**RPL18 (Ribosomal protein L18) in Equus caballus**

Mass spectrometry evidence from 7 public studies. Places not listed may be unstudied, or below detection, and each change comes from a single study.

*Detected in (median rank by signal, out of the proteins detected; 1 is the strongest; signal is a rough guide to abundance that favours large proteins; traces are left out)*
- articular cartilage  no. 160 of 3000 (1 study)
- endometrium  no. 260 of 2000 (1 study)
- right ventricle  no. 500 of 4600 (1 study)
- right atrium  no. 540 of 4800 (1 study)
- left ventricle  no. 600 of 4500 (1 study)
- dental pulp  no. 320 of 880 (1 study)
- myofibroblasts  no. 820 of 3200 (1 study)
- left atrium  no. 920 of 3500 (2 studies, 530 to 1300)
- deep digital flexor tendon  no. 990 of 3900 (1 study)
- common digital extensor tendon  no. 1100 of 3800 (1 study)
- superficial digital flexor tendon  no. 1200 of 4600 (1 study)